Title: Streptomyces coelicolor Phosphomannomutase (SCO4916)

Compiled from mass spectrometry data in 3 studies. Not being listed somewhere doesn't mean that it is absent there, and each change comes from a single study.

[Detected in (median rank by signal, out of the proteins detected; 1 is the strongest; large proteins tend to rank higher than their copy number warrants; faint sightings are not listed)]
- cultured cells | no. 1000 of 1800 (3 studies, 850 to 1100)

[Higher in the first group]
- strain 2H1I vs wild type, in Streptomyces coelicolor colonies grown on SFM agar: 1.7-fold (n=3)
- strain 9H1A vs wild type, in Streptomyces coelicolor colonies grown on SFM agar: 1.7-fold (n=3)
- atrA overexpression vs empty vector, both in scbA deletion strain, 27 h, in Streptomyces coelicolor A3(2) scbA deletion strains grown on solid 79NG medium: 2.3-fold (n=3)